== PNPO, Pyridoxine-5'-phosphate oxidase, Homo sapiens [Q9NVS9] (entries 1 to 284 of 852) ==

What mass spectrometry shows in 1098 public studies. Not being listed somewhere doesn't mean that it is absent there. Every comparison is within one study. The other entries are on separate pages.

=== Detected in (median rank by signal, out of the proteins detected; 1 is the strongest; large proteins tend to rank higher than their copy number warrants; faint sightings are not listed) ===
- motor cortex [#230 of 3000 (1 study)]
- cultured adipocytes [#330 of 6000 (1 study)]
- vertebra bone marrow [#460 of 5400 (1 study)]
- hepatocytes [#390 of 3500 (7 studies, 250 to 980)]
- pelvis bone marrow [#520 of 5500 (1 study)]
- LS180 cells [#750 of 11000 (1 study)]
- NLF cells [#430 of 3600 (1 study)]
- NUGC cells [#350 of 2200 (1 study)]
- liver [#550 of 4700 (21 studies, middle half 400 to 970)]
- primary hepatocytes [#570 of 4900 (3 studies, 390 to 800)]
- glioblastoma tumor [#510 of 3100 (1 study)]
- Caco-2 cells [#630 of 4500 (7 studies, 240 to 1600)]
- NBL-S cells [#590 of 3900 (1 study)]
- dorsolateral prefrontal cortex [#510 of 2800 (1 study)]
- H1299 cells [#830 of 7300 (3 studies, 530 to 960)]
- prostate tumor orthograft (Homo sapiens with Mus musculus) [#530 of 3000 (1 study)]
- kidney cortex [#670 of 4600 (2 studies, 580 to 750)]
- CA1 region of hippocampus [#720 of 5300 (1 study)]
- MCF7-TR cells [#350 of 1300 (1 study)]
- kidney tubules [#710 of 5000 (1 study)]
- VL-17A cells [#800 of 6100 (1 study)]
- frontal cortex [#630 of 3700 (5 studies, 550 to 1800)]
- skull bone marrow [#700 of 4300 (1 study)]
- substantia nigra [#600 of 3200 (4 studies, 360 to 1400)]
- coronary artery endothelial cells [#750 of 4700 (3 studies, 660 to 2500)]
- hepatocyte spheroids [#620 of 3200 (3 studies, 490 to 740)]
- LNCaP AI cells [#900 of 6700 (1 study)]
- HepAD38 cells [#730 of 4400 (1 study)]
- QH cells [#660 of 3500 (1 study)]
- hippocampus [#730 of 4100 (4 studies, 560 to 1100)]
- cardiac endothelial cells [#1100 of 8400 (1 study)]
- hESC-derived organoids [#990 of 7200 (1 study)]
- perirhinal cortex [#830 of 4900 (1 study)]
- vertebra [#890 of 5700 (1 study)]
- pelvis [#880 of 5400 (1 study)]
- reticulocytes [#410 of 1200 (1 study)]
- entorhinal cortex [#830 of 4800 (1 study)]
- kidney endothelial cells [#1100 of 8500 (1 study)]
- LNCaP cells [#890 of 5000 (8 studies, middle half 540 to 1100)]
- anterior lens capsule [#940 of 5500 (1 study)]
- MEG-01 cells [#1100 of 7300 (2 studies)]
- NUGC-4 cells [#620 of 2300 (1 study)]
- lung endothelial cells [#1200 of 8500 (1 study)]
- meningioma [#610 of 2100 (1 study)]
- cerebral cortex [#970 of 5500 (5 studies, 440 to 2000)]
- premotor cortex [#800 of 3700 (1 study)]
- QBI-293 cells [#1100 of 7000 (1 study)]
- endothelial colony forming cells [#1200 of 8300 (1 study)]
- exocrine pancreas [#1000 of 5800 (2 studies, 970 to 1100)]
- glioblastoma primary cells [#760 of 3200 (1 study)]
- 3D intestinal model (Homo sapiens with Entamoeba histolytica) [#470 of 1200 (1 study)]
- A549 cells (Homo sapiens with Influenza B virus) [#980 of 5300 (1 study)]
- liver endothelial cells [#1200 of 8400 (1 study)]
- aortic endothelial cells [#1300 of 8600 (1 study)]
- medulla oblongata [#740 of 2900 (1 study)]
- interventricular septum [#1000 of 5400 (1 study)]
- kidney [#770 of 3100 (8 studies, middle half 620 to 950)]
- PC-3 cells [#1100 of 6400 (9 studies, middle half 1000 to 1200)]
- enteroids [#1100 of 6300 (1 study)]
- RMG-1 cells [#710 of 2500 (1 study)]
- blood [#660 of 2200 (2 studies, 420 to 900)]
- colorectal cancer organoid cells [#980 of 4700 (2 studies, 790 to 1200)]
- articular chondrocytes [#1200 of 7200 (1 study)]
- C3A cells [#840 of 3400 (1 study)]
- intestinal epithelial cell monolayers [#1100 of 5500 (1 study)]
- left atrium [#1100 of 5300 (1 study)]
- right atrium [#1100 of 5200 (2 studies)]
- pancreatic islets [#1000 of 4700 (3 studies, 950 to 1100)]
- lymphoma cell lines [#1400 of 9100 (1 study)]
- occipital cortex [#920 of 3800 (1 study)]
- blood outgrowth endothelial cells [#1400 of 8300 (1 study)]
- spleen [#870 of 3200 (1 study)]
- type 1 skeletal muscle fibers [#670 of 1900 (1 study)]
- A549 cells (Homo sapiens with Influenza A virus) [#1300 of 7100 (4 studies, 1000 to 4100)]
- glioblastoma cells [#1100 of 5000 (6 studies, 870 to 4800)]
- gingival fibroblasts (Homo sapiens with Human alphaherpesvirus 1) [#1100 of 5200 (1 study)]
- mobilized peripheral blood CD34+ cells [#1400 of 8300 (1 study)]
- Mono-Mac-6 cells [#1200 of 6000 (1 study)]
- brain endothelial cells [#1500 of 8500 (1 study)]
- BEAS-2B cells [#1100 of 5100 (2 studies, 1000 to 1300)]
- HepG2 cells [#1200 of 6000 (20 studies, middle half 710 to 1900)]
- A549 cells [#1300 of 6200 (30 studies, middle half 1000 to 1900)]
- tubulointerstitium [#570 of 1300 (1 study)]
- KM12C cells [#1300 of 6800 (1 study)]
- SK-MEL-28 cells [#1700 of 11000 (1 study)]
- choroid plexus organoids [#1300 of 6300 (1 study)]
- endometrium [#1000 of 4000 (1 study)]
- KM12SM cells [#1300 of 6700 (1 study)]
- Calu-3 cells [#1400 of 7400 (2 studies, 920 to 1900)]
- stem cell-derived islets [#1100 of 4700 (1 study)]
- skull [#1100 of 4200 (2 studies, 990 to 1200)]
- ileum [#990 of 3500 (1 study)]
- OVSAHO cells [#1200 of 5000 (1 study)]
- subcutaneous adipose tissue [#1000 of 3900 (3 studies, 520 to 1800)]
- Calu-3 cells (Homo sapiens with Severe acute respiratory syndrome coronavirus 2) [#1400 of 7400 (4 studies, 940 to 2700)]
- type 2 skeletal muscle fibers [#730 of 1900 (1 study)]
- epithelial cells [#900 of 2900 (1 study)]
- RC-K8 cells [#1500 of 7800 (1 study)]
- A549-ACE2 cells (Homo sapiens with Severe acute respiratory syndrome-related coronavirus) [#1300 of 5700 (1 study)]
- SK-OV-3 cells [#1100 of 4400 (4 studies, 840 to 1800)]
- THP-1 macrophages [#1200 of 4900 (7 studies, 810 to 3700)]
- HCA2 fibroblasts [#760 of 2000 (1 study)]
- EBC-1 cells [#1200 of 5000 (2 studies, 1100 to 1300)]
- CaOV3 cells [#1200 of 5000 (1 study)]
- HepaRG cells [#800 of 2200 (3 studies, 500 to 1500)]
- BT40 cells [#1200 of 4600 (1 study)]
- prefrontal cortex [#1200 of 5100 (2 studies, 200 to 2200)]
- germinal vesicle oocytes [#1300 of 6000 (1 study)]
- U-87 MG cells [#1500 of 7400 (3 studies, 1100 to 2600)]
- mammary xenograft tumor (Homo sapiens with Mus musculus) [#1500 of 8100 (1 study)]
- EA.hy926 cells [#1500 of 7900 (2 studies, 1200 to 1900)]
- MM6 cells [#1300 of 5900 (1 study)]
- cerebellum [#1100 of 3700 (5 studies, 1000 to 2200)]
- SD-1 cells [#1300 of 5700 (1 study)]
- KURAMOCHI cells [#1300 of 5100 (1 study)]
- leukemic stem/progenitor cells [#1600 of 7800 (1 study)]
- LP-1 cells [#1600 of 8100 (1 study)]
- adipocytes [#1100 of 3700 (2 studies, 750 to 1400)]
- bronchial epithelial cells (Homo sapiens with Severe acute respiratory syndrome-related coronavirus) [#1300 of 5400 (1 study)]
- paraganglioma [#1100 of 3500 (1 study)]
- brain [#1200 of 4700 (5 studies, 360 to 1600)]
- medulloblastoma tumor [#1600 of 8300 (1 study)]
- kidney tubulointerstitium [#1500 of 6800 (1 study)]
- melanoma tumor [#940 of 2700 (1 study)]
- skeletal muscle fibers [#870 of 2300 (4 studies, 670 to 1200)]
- retina [#1200 of 4100 (2 studies, 830 to 1500)]
- pancreatic cancer cell lines [#1100 of 3500 (1 study)]
- skin tumor [#1500 of 6500 (1 study)]
- SET-2 cells [#1400 of 5900 (1 study)]
- melanoma cells [#1400 of 6100 (2 studies, 890 to 2000)]
- podocytes [#910 of 2400 (1 study)]
- 22Rv1 cells [#1300 of 5100 (9 studies, middle half 940 to 1600)]
- bronchial epithelial cells (Homo sapiens with Severe acute respiratory syndrome coronavirus 2) [#1400 of 5400 (1 study)]
- CD34+ hematopoietic stem/progenitor cells [#1500 of 7000 (1 study)]
- RCC4 cells [#1500 of 6300 (1 study)]
- glomeruli [#1200 of 4000 (2 studies, 1100 to 1300)]
- thyroid gland [#1200 of 4100 (2 studies, 1100 to 1300)]
- Kasumi-1 cells [#1200 of 4500 (3 studies, 1100 to 2400)]
- SKM-1 cells [#1400 of 6000 (1 study)]
- 3D intestinal model [#610 of 1100 (1 study)]
- adrenal gland [#1500 of 6300 (3 studies, 1100 to 2700)]
- UT-7 cells [#1400 of 5900 (1 study)]
- LGG275 astrocytoma cells [#1400 of 5300 (1 study)]
- dentate gyrus [#1300 of 4900 (1 study)]
- urothelial tumor cells [#1100 of 3700 (1 study)]
- Huh1 cells [#1400 of 5900 (2 studies, 990 to 1900)]
- cultured cancer cells [#1700 of 8300 (1 study)]
- 2-cell embryo [#1500 of 6100 (1 study)]
- MCF-7 cells [#1300 of 4600 (31 studies, middle half 990 to 1900)]
- HEK293A cells [#1300 of 4400 (1 study)]
- iPSC-derived astrocytes (Homo sapiens with JC polyomavirus) [#1700 of 7600 (1 study)]
- PL45 cells [#950 of 2500 (1 study)]
- 1321N1 cells [#2000 of 11000 (1 study)]
- KG-1a cells [#1500 of 6000 (1 study)]
- pancreatic neuroendocrine neoplasm [#1600 of 7000 (1 study)]
- Caco-2 cells (Homo sapiens with Severe acute respiratory syndrome coronavirus 2) [#1400 of 5100 (4 studies, 350 to 2000)]
- ME-1 cells [#1500 of 5800 (1 study)]
- MD55A3 cells [#1700 of 7700 (1 study)]
- HaCaT cells [#1500 of 5800 (5 studies, 690 to 3800)]
- pancreas [#1200 of 3600 (6 studies, 730 to 1500)]
- liver metastasis [#1600 of 7000 (1 study)]
- meninges [#1000 of 2800 (2 studies, 900 to 1200)]
- JSQ-3 cells [#1100 of 3300 (1 study)]
- soleus muscle [#1300 of 4700 (2 studies, 1100 to 1500)]
- internal thoracic artery endothelial cells [#1100 of 3000 (1 study)]
- SK-MEL-239 cells [#1400 of 4700 (1 study)]
- jejunal enteroids [#1600 of 6700 (1 study)]
- bone marrow reticulocytes [#830 of 1700 (1 study)]
- SW1463 cells [#1800 of 8600 (1 study)]
- OE33 cells [#1300 of 4600 (2 studies, 1100 to 1600)]
- skin organoid epidermis [#1700 of 7100 (1 study)]
- IGROV1 cells [#1400 of 5200 (1 study)]
- colon cancer cells [#1600 of 6100 (1 study)]
- ES-2 cells [#1400 of 4800 (1 study)]
- intestine [#940 of 2200 (1 study)]
- AsPC-1 cells [#1300 of 4000 (3 studies, 1100 to 2400)]
- skeletal muscle [#980 of 2300 (14 studies, middle half 850 to 1200)]
- trigeminal ganglion [#980 of 2300 (1 study)]
- Hs 766T cells [#1100 of 2700 (1 study)]
- Expi293F cells [#1200 of 3400 (1 study)]
- ReN-derived astrocytes [#990 of 2300 (1 study)]
- HGEK-16 gingival keratinocytes (Homo sapiens with Aggregatibacter aphrophilus) [#1200 of 3300 (1 study)]
- BxPC-3 cells [#1200 of 3300 (3 studies, 1200 to 1500)]
- KG-1 cells [#1600 of 6000 (1 study)]
- thyroid [#920 of 1900 (3 studies, 750 to 1100)]
- liver spheroids [#1600 of 5900 (1 study)]
- synovial fibroblasts [#1300 of 4100 (2 studies)]
- microglia [#1800 of 7200 (1 study)]
- blastocyst [#1600 of 5800 (1 study)]
- glomerulus [#900 of 1900 (3 studies, 540 to 1200)]
- left ventricle [#1500 of 5000 (5 studies, 1000 to 3200)]
- pancreatic ductal adenocarcinoma xenograft (Homo sapiens with Mus musculus) [#1100 of 2800 (1 study)]
- heart [#1200 of 3100 (4 studies, 550 to 1800)]
- cartilage chondrocytes [#1200 of 3100 (1 study)]
- SIG-M5 cells [#1600 of 5800 (1 study)]
- jejunal mucosa [#1700 of 6400 (1 study)]
- OPM-2 cells [#1900 of 8100 (1 study)]
- HPDE cells [#1100 of 2500 (1 study)]
- N/TERT keratinocytes [#1400 of 4700 (1 study)]
- amygdala [#880 of 1700 (1 study)]
- HGEK-16 gingival keratinocytes (Homo sapiens with Aggregatibacter aphrophilus with Aggregatibacter actinomycetemcomitans) [#1200 of 3300 (1 study)]
- liver sinusoidal endothelial cells [#1800 of 6800 (1 study)]
- MKN cells [#1000 of 2200 (1 study)]
- high-grade glioma [#1300 of 3500 (2 studies, 1100 to 1400)]
- mesenchymal stem cells [#1700 of 6300 (3 studies, 1500 to 2400)]
- Huh7 xenograft tumor (Homo sapiens with Mus musculus) [#1400 of 4400 (1 study)]
- hTERT RPE-1 cells [#1700 of 6100 (2 studies, 1400 to 1900)]
- A431 cells [#1900 of 7900 (3 studies, 1200 to 3300)]
- temporal lobe [#1300 of 3800 (1 study)]
- urothelial tumoroids [#1300 of 3800 (1 study)]
- cerebellar cortex [#840 of 1500 (1 study)]
- PLB-985 cells [#1700 of 5900 (1 study)]
- breast tumor [#1500 of 4700 (4 studies, 940 to 2000)]
- SKOV3-IP1 cells [#1700 of 6300 (1 study)]
- heart left ventricle [#1400 of 4300 (4 studies, 1200 to 1900)]
- MV4-11 cells [#1700 of 6300 (6 studies, 950 to 2400)]
- iPSC-derived microglia [#1800 of 6500 (3 studies, 1000 to 4500)]
- JeKo-1 cells [#1600 of 5500 (1 study)]
- NB1 cells [#2000 of 8300 (2 studies, 1500 to 2500)]
- pancreatic cancer cells [#1800 of 7000 (2 studies, 1500 to 2200)]
- SNU-387 cells [#1800 of 6300 (2 studies, 1400 to 2100)]
- EGI-1 cells [#1700 of 5800 (1 study)]
- NIH:OVCAR-3 cells [#1500 of 4900 (1 study)]
- white matter [#1300 of 3600 (3 studies, 560 to 2500)]
- lung microvascular endothelial cells [#1500 of 4600 (1 study)]
- RKO cells [#1700 of 5900 (5 studies, 1100 to 2600)]
- Purkinje cells [#1300 of 3400 (1 study)]
- HCT116 cells [#1600 of 5300 (33 studies, middle half 1400 to 2600)]
- Ramos cells [#1500 of 4500 (5 studies, 490 to 1900)]
- tear fluid [#1200 of 3100 (4 studies, 600 to 1700)]
- HGEK-16 gingival keratinocytes (Homo sapiens with Aggregatibacter actinomycetemcomitans) [#1300 of 3300 (1 study)]
- imBMEP-A cells [#1300 of 3500 (1 study)]
- MOLM-13 cells [#1600 of 4800 (4 studies, 880 to 2200)]
- A-498 cells [#1600 of 5300 (2 studies, 1400 to 1900)]
- hematopoietic stem cells [#1300 of 3500 (1 study)]
- bronchial epithelial cells [#1500 of 4600 (2 studies, 1200 to 1900)]
- HGEK-16 gingival keratinocytes [#1300 of 3100 (1 study)]
- meibomian gland carcinoma cells [#1400 of 3800 (1 study)]
- LPS141 cells [#1900 of 6600 (1 study)]
- MFM223 and MDA-MB-231 cells [#1900 of 6900 (1 study)]
- H460 cells [#1600 of 4800 (2 studies, 1100 to 2100)]
- mature monocyte-derived dendritic cells [#1400 of 3800 (1 study)]
- HEL92.1.7 cells [#1800 of 5800 (1 study)]
- SCC61 cells [#1300 of 3300 (1 study)]
- LS1034 cells [#2100 of 7900 (1 study)]
- DU145 cells [#1800 of 6200 (2 studies, 1800 to 1900)]
- SUIT-2.028 cells [#970 of 1700 (1 study)]
- epidermis of skin equivalent [#1400 of 3700 (1 study)]
- intestinal organoid monolayers (Homo sapiens with microbial community) [#1900 of 6300 (1 study)]
- HL-60 cells [#1600 of 4600 (6 studies, 1100 to 3700)]
- iPSC-derived macrophages [#1600 of 4500 (4 studies, 1000 to 2000)]
- RPTEC/TERT1 cells [#1400 of 3300 (2 studies, 1300 to 1400)]
- HEL cells [#1700 of 5500 (1 study)]
- MM.1S cells [#1800 of 5600 (8 studies, middle half 1700 to 2000)]
- U2OS cells [#1700 of 5000 (17 studies, middle half 1400 to 2200)]
- H1975 cells [#1300 of 3000 (1 study)]
- RS4;11 cells [#1800 of 5800 (1 study)]
- GAMG cells [#2000 of 7000 (2 studies, 1500 to 2500)]
- thrombus [#1100 of 2300 (1 study)]
- DKFZ-BT40 cells [#1800 of 5600 (1 study)]
- Jurkat cells [#1900 of 6300 (16 studies, middle half 1300 to 2600)]
- adrenal medulla [#1200 of 2400 (1 study)]
- Huh7 cells (Homo sapiens with MERS coronavirus) [#2000 of 6900 (1 study)]
- THP-1 cells (Homo sapiens with Mycobacterium marinum) [#1300 of 3100 (1 study)]
- T47D cells [#1600 of 4800 (7 studies, 1200 to 2200)]
- right ventricle myocardium [#1200 of 2600 (1 study)]
- olfactory bulb [#1300 of 3000 (2 studies, 720 to 1900)]
- HBEC3-KT cells [#1600 of 4600 (1 study)]
- myocardium [#1300 of 2800 (1 study)]
- SW480 cells [#2000 of 6900 (7 studies, 960 to 4100)]
- Caki-1 cells [#1400 of 3400 (1 study)]
- differentiated neural progenitor cells [#1900 of 5900 (1 study)]
- DLD-1 cells [#1600 of 4200 (8 studies, middle half 1400 to 2200)]
- mature monocyte-derived dendritic cells (Homo sapiens with human herpesvirus 1) [#1500 of 3800 (1 study)]
- H441 cells [#2100 of 7700 (2 studies, 2100 to 2200)]
- SW480 and SW620 cells [#1500 of 3700 (1 study)]
- HCT-15 cells [#1900 of 5900 (2 studies, 400 to 3400)]
- CFPAC-1 cells [#1100 of 2200 (2 studies, 1100 to 1200)]
- thymus [#1400 of 3100 (1 study)]
- brown adipocytes [#1400 of 3100 (1 study)]
- prostate [#1700 of 4700 (2 studies, 960 to 2400)]
- RPE1 cells [#1500 of 3800 (4 studies, 1300 to 2000)]
- HPAF-II cells [#1300 of 2700 (3 studies, 520 to 2400)]
- A549-ACE2 cells [#1900 of 5700 (3 studies, 1300 to 2600)]